# N-Oleoyltaurine

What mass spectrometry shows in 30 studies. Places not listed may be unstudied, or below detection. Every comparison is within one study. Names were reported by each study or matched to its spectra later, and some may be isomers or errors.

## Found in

  blood plasma (Homo sapiens)	10 studies
  blood plasma (Mus musculus)	4 studies
  blood serum (Mus musculus)	3 studies
  skeletal muscle (Bos taurus)	2 studies
  right ventricle (Rattus norvegicus)	2 studies
  blood serum (Homo sapiens)	1 study
  fallopian tube epithelial cells (Homo sapiens)	1 study
  ovarian cancer cells (Homo sapiens)	1 study
  brain (Mus musculus)	1 study
  lung (Mus musculus)	1 study
  blood plasma (Mus musculus with Plasmodium chabaudi)	1 study
  heart (Mus musculus)	1 study
  colon mucosa (Mus musculus)	1 study
  stomach contents (Mus musculus)	1 study
  proximal small intestine contents (Mus musculus)	1 study
  mid small intestine contents (Mus musculus)	1 study
  distal small intestine contents (Mus musculus)	1 study
  cecal contents (Mus musculus)	1 study
  colon contents (Mus musculus)	1 study
  gastrocnemius muscle (Mus musculus)	1 study
  blood plasma (Rattus norvegicus)	1 study

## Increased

  db/db diabetic vs db/m control, both at daytime (ZT5) — EDTA blood plasma of 10-month-old male db/db mice vs EDTA blood plasma of 10-month-old male db/m mice — 2.4x (n=4)
  4-day vegetarian diet vs habitual omnivorous diet — blood plasma of healthy omnivorous adult women — 1.6x (n=35)
  mdx vs wild type, both after scruff stress — blood plasma of adult male C57BL/10 wild-type and mdx mice — 1.6x (n=8)
  scruff stress vs no stress in mdx — blood plasma of adult male C57BL/10 wild-type and mdx mice — 1.8x (n=8)
  30 h after C. difficile challenge vs before challenge — cecal content of cefoperazone-treated adult C57BL/6 mice — 2.9x (n=7)
  ozone vs air, both on control water — lung tissue of adult male C57BL/6J mice — 2.5x (n=8)

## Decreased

  amoxicillin vs vehicle — luminal contents of the cecum of C57BL/6 mice — 9.2x (n=6)
  amoxicillin vs vehicle — luminal contents of the colon of C57BL/6 mice — 5.1x (n=5)
  amoxicillin vs vehicle — luminal contents of the distal small intestine of C57BL/6 mice — 4.7x (n=6)